Yersinia pestis L-lactate dehydrogenase (lldD)

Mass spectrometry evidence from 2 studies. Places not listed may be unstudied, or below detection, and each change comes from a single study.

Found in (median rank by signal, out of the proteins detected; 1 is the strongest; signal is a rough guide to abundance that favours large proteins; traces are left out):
cultured cells | no. 220 of 1600 (1 study)
flea proventriculus (Yersinia pestis with Xenopsylla cheopis) | no. 320 of 1300 (1 study)

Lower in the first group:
hdfR deletion vs wild type, grown at 21 °C — Yersinia pestis KIM10+ grown in LB broth at 21 °C to mid-exponential phase — 1.6x (n=5)